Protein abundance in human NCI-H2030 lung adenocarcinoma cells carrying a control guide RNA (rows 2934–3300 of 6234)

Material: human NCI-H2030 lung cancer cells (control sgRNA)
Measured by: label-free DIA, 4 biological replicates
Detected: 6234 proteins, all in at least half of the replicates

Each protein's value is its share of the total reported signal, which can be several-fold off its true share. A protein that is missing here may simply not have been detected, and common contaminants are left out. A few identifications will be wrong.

symbol	description	abundance (ppm)	detected_in
NECTIN2	Nectin-2	37	4/4
PHAX	Phosphorylated adapter RNA export protein	37	4/4
COG7	Conserved oligomeric Golgi complex subunit 7	37	4/4
FDFT1	Squalene synthase	37	4/4
CLASP1	CLIP-associating protein 1	37	4/4
NOP9	Nucleolar protein 9	37	4/4
BRD4	Bromodomain-containing protein 4	37	4/4
HMGCS1	Hydroxymethylglutaryl-CoA synthase, cytoplasmic	37	4/4
NR4A2	Nuclear receptor subfamily 4 group A member 2	37	4/4
CUL3	Cullin-3	37	4/4
RDH13	Retinol dehydrogenase 13	37	4/4
TMEM11	Transmembrane protein 11, mitochondrial	37	4/4
NSUN5	28S rRNA (cytosine-C(5))-methyltransferase	37	4/4
LAMTOR2	Ragulator complex protein LAMTOR2	37	4/4
MEF2D	Myocyte-specific enhancer factor 2D	37	4/4
SCAMP4	Secretory carrier-associated membrane protein 4	37	4/4
NUDCD3	NudC domain-containing protein 3	37	4/4
CAB39	Calcium-binding protein 39	37	4/4
EXOSC7	Exosome complex component RRP42	37	4/4
PRCC	Proline-rich protein PRCC	37	4/4
AK6	Adenylate kinase isoenzyme 6	37	4/4
MIDEAS	Mitotic deacetylase-associated SANT domain protein	37	4/4
KIF1B	Kinesin-like protein KIF1B	37	4/4
CNPY3	Protein canopy homolog 3	37	4/4
SLFN5	Schlafen family member 5	37	4/4
AGL	Glycogen debranching enzyme	37	4/4
LRATD2	Protein LRATD2	37	4/4
PATL1	Protein PAT1 homolog 1	37	4/4
PUM3	Pumilio homolog 3	37	4/4
BCL7C/BCL7B	B-cell CLL/lymphoma 7 protein family member C	37	4/4
LAMTOR1	Ragulator complex protein LAMTOR1	37	4/4
CRIPT	Cysteine-rich PDZ-binding protein	37	4/4
GYS1	Glycogen [starch] synthase, muscle	37	4/4
MFAP1	Microfibrillar-associated protein 1	37	4/4
ZNF326	DBIRD complex subunit ZNF326	37	4/4
WRNIP1	ATPase WRNIP1	37	4/4
POP1	Ribonucleases P/MRP protein subunit POP1	37	4/4
TOM1	Target of Myb1 membrane trafficking protein	37	4/4
NEU1	Sialidase-1	37	4/4
ARMC6	Armadillo repeat-containing protein 6	37	4/4
NIFK	MKI67 FHA domain-interacting nucleolar phosphoprotein	37	4/4
SPECC1	Cytospin-B	37	4/4
C11orf54	Ester hydrolase C11orf54	37	4/4
DCAF11	DDB1- and CUL4-associated factor 11	37	4/4
NDUFAF7	Protein arginine methyltransferase NDUFAF7, mitochondrial	37	4/4
LIMS1	LIM and senescent cell antigen-like-containing domain protein 1	37	4/4
SNAPIN	SNARE-associated protein Snapin	36	4/4
HLTF	Helicase-like transcription factor	36	4/4
ALG8	Dolichyl pyrophosphate Glc1Man9GlcNAc2 alpha-1,3-glucosyltransferase	36	4/4
CLCC1	Chloride channel CLIC-like protein 1	36	4/4
RAB32	Ras-related protein Rab-32	36	4/4
SIRT1	NAD-dependent protein deacetylase sirtuin-1	36	4/4
DSCC1	Sister chromatid cohesion protein DCC1	36	4/4
VIPAS39	Spermatogenesis-defective protein 39 homolog	36	4/4
NAA30	N-alpha-acetyltransferase 30	36	4/4
RMDN1	Regulator of microtubule dynamics protein 1	36	4/4
DDX10	Probable ATP-dependent RNA helicase DDX10	36	4/4
FKBP15	FK506-binding protein 15	36	4/4
PALS1	Protein PALS1	36	4/4
ANKZF1	tRNA endonuclease ANKZF1	36	4/4
NUDT2	Bis(5'-nucleosyl)-tetraphosphatase [asymmetrical]	36	4/4
NFYB	Nuclear transcription factor Y subunit beta	36	4/4
LRBA	Lipopolysaccharide-responsive and beige-like anchor protein	36	4/4
SMN1	Survival motor neuron protein	36	4/4
CHML	Rab proteins geranylgeranyltransferase component A 2	36	4/4
ABHD16A	Phosphatidylserine lipase ABHD16A	36	4/4
GPHN	Gephyrin	36	4/4
THOC2	THO complex subunit 2	36	4/4
CMIP	C-Maf-inducing protein	36	4/4
SRSF4	Serine/arginine-rich splicing factor 4	36	4/4
MTOR	Serine/threonine-protein kinase mTOR	36	4/4
MRPL4	Large ribosomal subunit protein uL4m	36	4/4
MGAT2	Alpha-1,6-mannosyl-glycoprotein 2-beta-N-acetylglucosaminyltransferase	36	4/4
CACNA2D1	Voltage-dependent calcium channel subunit alpha-2/delta-1	36	4/4
ZC3HC1	Zinc finger C3HC-type protein 1	36	4/4
SQSTM1	Sequestosome-1	36	4/4
MBLAC2	Acyl-coenzyme A thioesterase MBLAC2	36	4/4
MOB1B/MOB1A	MOB kinase activator 1B	36	4/4
ARHGEF10	Rho guanine nucleotide exchange factor 10	36	4/4
SENP3	Sentrin-specific protease 3	36	4/4
MAP7D3	MAP7 domain-containing protein 3	36	4/4
IKBKG	NF-kappa-B essential modulator	36	4/4
VPS13A	Intermembrane lipid transfer protein VPS13A	36	4/4
IQGAP2	Ras GTPase-activating-like protein IQGAP2	36	4/4
GLB1	Beta-galactosidase	36	4/4
FAHD2B/FAHD2A	Oxaloacetate tautomerase FAHD2B, mitochondrial	36	4/4
PAXX	Protein PAXX	36	4/4
SHCBP1	SHC SH2 domain-binding protein 1	36	4/4
GCLC	Glutamate--cysteine ligase catalytic subunit	36	4/4
BLMH	Bleomycin hydrolase	36	4/4
EMC6	ER membrane protein complex subunit 6	36	3/4
CUL4A	Cullin-4A	36	4/4
MINPP1	Multiple inositol polyphosphate phosphatase 1	36	4/4
CHD1L	Chromodomain-helicase-DNA-binding protein 1-like	36	4/4
LRRC40	Leucine-rich repeat-containing protein 40	36	4/4
POLR2F	DNA-directed RNA polymerases I, II, and III subunit RPABC2	35	4/4
MAP7D1	MAP7 domain-containing protein 1	35	4/4
TFPI2	Tissue factor pathway inhibitor 2	35	4/4
GLE1	mRNA export factor GLE1	35	4/4
POLR2A	DNA-directed RNA polymerase II subunit RPB1	35	4/4
UQCC5	Ubiquinol-cytochrome c reductase complex assembly factor 5	35	3/4
DCTN4	Dynactin subunit 4	35	4/4
UPF2	Regulator of nonsense transcripts 2	35	4/4
MRPL51	Large ribosomal subunit protein mL51	35	4/4
RAB5B	Ras-related protein Rab-5B	35	4/4
HMBS	Porphobilinogen deaminase	35	4/4
CNOT7	CCR4-NOT transcription complex subunit 7	35	4/4
RETSAT	All-trans-retinol 13,14-reductase	35	4/4
TIMM9	Mitochondrial import inner membrane translocase subunit Tim9	35	4/4
VPS13C	Intermembrane lipid transfer protein VPS13C	35	4/4
VAMP7	Vesicle-associated membrane protein 7	35	4/4
SURF6	Surfeit locus protein 6	35	4/4
PPP6R1	Serine/threonine-protein phosphatase 6 regulatory subunit 1	35	4/4
LIG1	DNA ligase 1	35	4/4
YIPF6	Protein YIPF6	35	4/4
SH3GLB1	Endophilin-B1	35	4/4
TBC1D17	TBC1 domain family member 17	35	4/4
COX15	Heme A synthase COX15	35	4/4
RIOK1	Serine/threonine-protein kinase RIO1	35	4/4
RGS10	Regulator of G-protein signaling 10	35	4/4
ATPAF2	ATP synthase mitochondrial F1 complex assembly factor 2	35	4/4
H2BC11	Histone H2B type 1-J	35	4/4
NELFCD	Negative elongation factor C/D	35	4/4
TPRKB	EKC/KEOPS complex subunit TPRKB	35	4/4
MICAL3	[F-actin]-monooxygenase MICAL3	35	4/4
MTHFS	5-formyltetrahydrofolate cyclo-ligase	35	4/4
CTSC	Dipeptidyl peptidase 1	35	4/4
SLC4A7	Sodium bicarbonate cotransporter 3	35	4/4
MRPS9	Small ribosomal subunit protein uS9m	35	4/4
CTDP1	RNA polymerase II subunit A C-terminal domain phosphatase	35	4/4
HMCES	Abasic site processing protein HMCES	35	4/4
LYRM7	Complex III assembly factor LYRM7	35	4/4
P3H2	Prolyl 3-hydroxylase 2	35	4/4
CD55	Complement decay-accelerating factor	35	4/4
FERMT1	Fermitin family homolog 1	35	4/4
TSC2	Tuberin	35	4/4
USP8	Ubiquitin carboxyl-terminal hydrolase 8	35	4/4
SEPHS2	Selenide, water dikinase 2	35	4/4
ZMYM3	Zinc finger MYM-type protein 3	35	4/4
HTT	Huntingtin	35	4/4
TIMM10	Mitochondrial import inner membrane translocase subunit Tim10	35	4/4
CHUK	Inhibitor of nuclear factor kappa-B kinase subunit alpha	35	4/4
BCL2L1	Bcl-2-like protein 1	35	4/4
NELFE	Negative elongation factor E	35	4/4
TOE1	Target of EGR1 protein 1	35	4/4
WIPF2	WAS/WASL-interacting protein family member 2	35	4/4
HDGFL3	Hepatoma-derived growth factor-related protein 3	34	4/4
SRPK2	SRSF protein kinase 2	34	4/4
GSK3B	Glycogen synthase kinase-3 beta	34	4/4
TMEM35B	Transmembrane protein 35B	34	4/4
NBAS	NBAS subunit of NRZ tethering complex	34	4/4
INTS11	Integrator complex subunit 11	34	4/4
NOP53	Ribosome biogenesis protein NOP53	34	4/4
TMEM165	Putative divalent cation/proton antiporter TMEM165	34	4/4
PTPN23	Tyrosine-protein phosphatase non-receptor type 23	34	4/4
ALG1	Chitobiosyldiphosphodolichol beta-mannosyltransferase	34	4/4
ADCK1	AarF domain-containing protein kinase 1	34	4/4
CNOT10	CCR4-NOT transcription complex subunit 10	34	4/4
PPP1R8	Nuclear inhibitor of protein phosphatase 1	34	4/4
PIP4K2A	Phosphatidylinositol 5-phosphate 4-kinase type-2 alpha	34	4/4
PEX14	Peroxisomal membrane protein PEX14	34	4/4
RABL6	Rab-like protein 6	34	4/4
STAM	Signal transducing adapter molecule 1	34	4/4
KLHDC4	Kelch domain-containing protein 4	34	4/4
ISCU	Iron-sulfur cluster assembly enzyme ISCU	34	4/4
NFIC	Nuclear factor 1 C-type	34	4/4
LARP4	La-related protein 4	34	4/4
ACSF2	Medium-chain acyl-CoA ligase ACSF2, mitochondrial	34	4/4
POLR1A	DNA-directed RNA polymerase I subunit RPA1	34	4/4
TRAPPC5	Trafficking protein particle complex subunit 5	34	4/4
ATXN2	Ataxin-2	34	4/4
TBK1	Serine/threonine-protein kinase TBK1	34	4/4
NUDT16L1	Tudor-interacting repair regulator protein	34	4/4
STIM1	Stromal interaction molecule 1	34	4/4
CLASP2	CLIP-associating protein 2	34	4/4
KIF3A	Kinesin-like protein KIF3A	34	4/4
SYTL2	Synaptotagmin-like protein 2	34	4/4
ARL8A/ARL8B	ADP-ribosylation factor-like protein 8A	34	4/4
ENDOG	Endonuclease G, mitochondrial	34	4/4
CMSS1	Protein CMSS1	34	4/4
C5orf22	UPF0489 protein C5orf22	34	4/4
MFN2	Mitofusin-2	34	4/4
ISOC2	Isochorismatase domain-containing protein 2	34	4/4
PPP4R2	Serine/threonine-protein phosphatase 4 regulatory subunit 2	34	4/4
EPHA2	Ephrin type-A receptor 2	34	4/4
MLH1	DNA mismatch repair protein Mlh1	34	4/4
ACBD5	Acyl-CoA-binding domain-containing protein 5	34	4/4
GSK3A	Glycogen synthase kinase-3 alpha	34	4/4
RUFY2/RUFY1	RUN and FYVE domain-containing protein 2	34	4/4
RAB3GAP2	Rab3 GTPase-activating protein non-catalytic subunit	33	4/4
GALNT7	N-acetylgalactosaminyltransferase 7	33	4/4
RPS6KA1	Ribosomal protein S6 kinase alpha-1	33	4/4
COX17	Cytochrome c oxidase copper chaperone	33	4/4
PUM2	Pumilio homolog 2	33	4/4
POLR1B	DNA-directed RNA polymerase I subunit RPA2	33	4/4
LACTB	Serine beta-lactamase-like protein LACTB, mitochondrial	33	4/4
TRMT1L	tRNA (guanine(27)-N(2))-dimethyltransferase	33	4/4
CMTM3	CKLF-like MARVEL transmembrane domain-containing protein 3	33	4/4
UBE4B	Ubiquitin conjugation factor E4 B	33	4/4
UTP4	U3 small nucleolar RNA-associated protein 4 homolog	33	4/4
PCCB	Propionyl-CoA carboxylase beta chain, mitochondrial	33	4/4
TNPO3	Transportin-3	33	4/4
SEC24A	Protein transport protein Sec24A	33	4/4
CNOT3	CCR4-NOT transcription complex subunit 3	33	4/4
ATM	Serine-protein kinase ATM	33	4/4
YRDC	Threonylcarbamoyl-AMP synthase	33	4/4
PTK2	Focal adhesion kinase 1	33	4/4
WDR26	WD repeat-containing protein 26	33	4/4
PDXK	Pyridoxal kinase	33	4/4
SAMD4A	Protein Smaug homolog 1	33	4/4
TMEM41B	Transmembrane protein 41B	33	4/4
CTPS2	CTP synthase 2	33	4/4
MICAL1	[F-actin]-monooxygenase MICAL1	33	4/4
RPS6KB2	Ribosomal protein S6 kinase beta-2	33	4/4
GCC2	GRIP and coiled-coil domain-containing protein 2	33	4/4
XRCC4	DNA repair protein XRCC4	33	4/4
THG1L	Probable tRNA(His) guanylyltransferase	33	4/4
CCDC51	Mitochondrial potassium channel	33	4/4
PMM2	Phosphomannomutase 2	33	4/4
DENND10	DENN domain-containing protein 10	33	4/4
AKAP8	A-kinase anchor protein 8	33	4/4
TRIM16	Tripartite motif-containing protein 16	33	4/4
RCL1	RNA 3'-terminal phosphate cyclase-like protein	33	4/4
WDR3	WD repeat-containing protein 3	33	4/4
PUS1	Pseudouridylate synthase 1 homolog	33	4/4
FYCO1	FYVE and coiled-coil domain-containing protein 1	33	4/4
OGFRL1	Opioid growth factor receptor-like protein 1	33	4/4
DYSF/MYOF	Dysferlin	33	4/4
RNF126	E3 ubiquitin-protein ligase RNF126	33	4/4
DCUN1D5	DCN1-like protein 5	33	4/4
DYNLT3	Dynein light chain Tctex-type 3	33	4/4
ILK	Scaffold protein ILK	33	4/4
RBM15	RNA-binding protein 15	33	4/4
HS1BP3	HCLS1-binding protein 3	33	4/4
DCAF7	DDB1- and CUL4-associated factor 7	33	4/4
NMNAT1	Nicotinamide/nicotinic acid mononucleotide adenylyltransferase 1	32	4/4
SYVN1	E3 ubiquitin-protein ligase synoviolin	32	4/4
Q8N8P6	Putative uncharacterized protein FLJ39060	32	4/4
GET4	Golgi to ER traffic protein 4 homolog	32	4/4
CETN2	Centrin-2	32	4/4
TAF9	Transcription initiation factor TFIID subunit 9	32	4/4
RING1	E3 ubiquitin-protein ligase RING1	32	4/4
TOX4	TOX high mobility group box family member 4	32	4/4
MARCHF5	E3 ubiquitin-protein ligase MARCHF5	32	4/4
CCDC12	Coiled-coil domain-containing protein 12	32	4/4
GTF2B	Transcription initiation factor IIB	32	4/4
NEBL	Nebulette	32	4/4
HECTD1	E3 ubiquitin-protein ligase HECTD1	32	4/4
ELP2	Elongator complex protein 2	32	4/4
ERGIC3	Endoplasmic reticulum-Golgi intermediate compartment protein 3	32	4/4
NT5C	5'(3')-deoxyribonucleotidase, cytosolic type	32	4/4
ORC2	Origin recognition complex subunit 2	32	4/4
RAB12	Ras-related protein Rab-12	32	4/4
IRS1	Insulin receptor substrate 1	32	4/4
SLC7A11	Cystine/glutamate transporter	32	4/4
UBXN7	UBX domain-containing protein 7	32	4/4
ZC3H11A	Zinc finger CCCH domain-containing protein 11A	32	4/4
SNRNP27	U4/U6.U5 small nuclear ribonucleoprotein 27 kDa protein	32	4/4
UBE3A	Ubiquitin-protein ligase E3A	32	4/4
KIF20B	Kinesin-like protein KIF20B	32	4/4
CHM	Rab proteins geranylgeranyltransferase component A 1	32	4/4
CNNM3	Metal transporter CNNM3	32	4/4
MAPKAPK3	MAP kinase-activated protein kinase 3	32	4/4
DUS3L	tRNA-dihydrouridine(47) synthase [NAD(P)(+)]-like	32	4/4
ASAH1	Acid ceramidase	32	4/4
GUSB	Beta-glucuronidase	32	4/4
DCTN5	Dynactin subunit 5	32	4/4
TARS2	Threonine--tRNA ligase, mitochondrial	32	4/4
IRF2BP1	Interferon regulatory factor 2-binding protein 1	32	4/4
Q6ZSR9	Uncharacterized protein FLJ45252	32	4/4
CCDC86	Coiled-coil domain-containing protein 86	32	4/4
CCDC59	Thyroid transcription factor 1-associated protein 26	32	4/4
PARD6B	Partitioning defective 6 homolog beta	32	4/4
RBM27	RNA-binding protein 27	32	4/4
NUSAP1	Nucleolar and spindle-associated protein 1	32	4/4
TFB1M	Dimethyladenosine transferase 1, mitochondrial	32	4/4
STX17	Syntaxin-17	32	4/4
YY1	Transcriptional repressor protein YY1	32	4/4
CFAP45	Cilia- and flagella-associated protein 45	32	4/4
SCCPDH	Saccharopine dehydrogenase-like oxidoreductase	32	4/4
C1D	Nuclear nucleic acid-binding protein C1D	31	4/4
PPP1R13L	RelA-associated inhibitor	31	4/4
SUMO2	Small ubiquitin-related modifier 2	31	4/4
WTAP	Pre-mRNA-splicing regulator WTAP	31	4/4
ACTR10	Actin-related protein 10	31	4/4
RTF2	Replication termination factor 2	31	4/4
THBS3	Thrombospondin-3	31	4/4
ACSF3	Malonate--CoA ligase ACSF3, mitochondrial	31	4/4
PDCL	Phosducin-like protein	31	4/4
THOC3	THO complex subunit 3	31	4/4
NMD3	60S ribosomal export protein NMD3	31	4/4
TRAPPC2L	Trafficking protein particle complex subunit 2-like protein	31	4/4
NVL	Nuclear valosin-containing protein-like	31	4/4
UBE2T	Ubiquitin-conjugating enzyme E2 T	31	4/4
KIF21A	Kinesin-like protein KIF21A	31	4/4
JUND	Transcription factor JunD	31	4/4
LRRFIP1	Leucine-rich repeat flightless-interacting protein 1	31	4/4
SLC25A4	ADP/ATP translocase 1	31	4/4
MRPS18C	Small ribosomal subunit protein bS18m	31	4/4
BOLA1	BolA-like protein 1	31	4/4
TXNDC9	Thioredoxin domain-containing protein 9	31	4/4
ASB9	Ankyrin repeat and SOCS box protein 9	31	4/4
QRICH1	Transcriptional regulator QRICH1	31	4/4
NIBAN1	Protein Niban 1	31	4/4
COG6	Conserved oligomeric Golgi complex subunit 6	31	4/4
NKRF	NF-kappa-B-repressing factor	31	4/4
CKB	Creatine kinase B-type	31	4/4
STK10	Serine/threonine-protein kinase 10	31	4/4
MEMO1	Protein MEMO1	31	4/4
PRC1	Protein regulator of cytokinesis 1	31	4/4
SPOUT1	28S rRNA (uridine-N(3))-methyltransferase	31	4/4
DCTN6	Dynactin subunit 6	31	4/4
B4GAT1	Beta-1,4-glucuronyltransferase 1	31	4/4
NCKIPSD	NCK-interacting protein with SH3 domain	31	4/4
AARSD1	Alanyl-tRNA editing protein Aarsd1	31	4/4
MYO6	Unconventional myosin-VI	31	4/4
RABGAP1	Rab GTPase-activating protein 1	31	4/4
GOLGA3	Golgin subfamily A member 3	31	4/4
PAPOLA	Poly(A) polymerase alpha	31	4/4
INTS10	Integrator complex subunit 10	31	4/4
HMGCL	Hydroxymethylglutaryl-CoA lyase, mitochondrial	31	4/4
PLXNB2	Plexin-B2	31	4/4
RALGAPB	Ral GTPase-activating protein subunit beta	31	4/4
EXOC8	Exocyst complex component 8	31	4/4
RFT1	Man(5)GlcNAc(2)-PP-dolichol translocation protein RFT1	30	4/4
DHX33	ATP-dependent RNA helicase DHX33	30	4/4
RBBP5	Retinoblastoma-binding protein 5	30	4/4
CBX8	Chromobox protein homolog 8	30	4/4
ATAD3B	ATPase family AAA domain-containing protein 3B	30	4/4
FANCI	Fanconi anemia group I protein	30	4/4
CDS2	Phosphatidate cytidylyltransferase 2	30	4/4
RPIA	Ribose-5-phosphate isomerase	30	4/4
MCCC2	Methylcrotonoyl-CoA carboxylase beta chain, mitochondrial	30	4/4
MUC16	Mucin-16	30	4/4
SOX9	Transcription factor SOX-9	30	4/4
SMG1	Serine/threonine-protein kinase SMG1	30	4/4
CCDC50	Coiled-coil domain-containing protein 50	30	4/4
GATAD2B	Transcriptional repressor p66-beta	30	4/4
MVK	Mevalonate kinase	30	4/4
LARP7	La-related protein 7	30	4/4
MMGT1	ER membrane protein complex subunit 5	30	4/4
B3GAT3	Galactosylgalactosylxylosylprotein 3-beta-glucuronosyltransferase 3	30	4/4
CHD8	Chromodomain-helicase-DNA-binding protein 8	30	4/4
ERLEC1	Endoplasmic reticulum lectin 1	30	4/4
RIPK1	Receptor-interacting serine/threonine-protein kinase 1	30	4/4
TBC1D10B	TBC1 domain family member 10B	30	4/4
BCS1L	Mitochondrial chaperone BCS1	30	4/4
TOMM40L	Mitochondrial import receptor subunit TOM40B	30	4/4
PPP2CB	Serine/threonine-protein phosphatase 2A catalytic subunit beta isoform	30	4/4
APOBEC3B	DNA dC->dU-editing enzyme APOBEC-3B	30	4/4
GNL2	Nucleolar GTP-binding protein 2	30	4/4
RAP1GDS1	Rap1 GTPase-GDP dissociation stimulator 1	30	4/4
RBM5	RNA-binding protein 5	30	4/4
AHCTF1	Protein ELYS	30	4/4
PARD3	Partitioning defective 3 homolog	30	4/4
LSM1	U6 snRNA-associated Sm-like protein LSm1	30	4/4
USP24	Ubiquitin carboxyl-terminal hydrolase 24	30	4/4
RRP8	Ribosomal RNA-processing protein 8	30	4/4
RNF114	E3 ubiquitin-protein ligase RNF114	30	4/4
EGLN1	Egl nine homolog 1	30	4/4
FRYL	Protein furry homolog-like	30	4/4
CDC40	Pre-mRNA-processing factor 17	30	4/4
ATE1	Arginyl-tRNA--protein transferase 1	30	4/4
ARAP1	Arf-GAP with Rho-GAP domain, ANK repeat and PH domain-containing protein 1	30	4/4
APOL2	Apolipoprotein L2	30	4/4
NAA35	N-alpha-acetyltransferase 35, NatC auxiliary subunit	30	4/4
RAB23	Ras-related protein Rab-23	30	4/4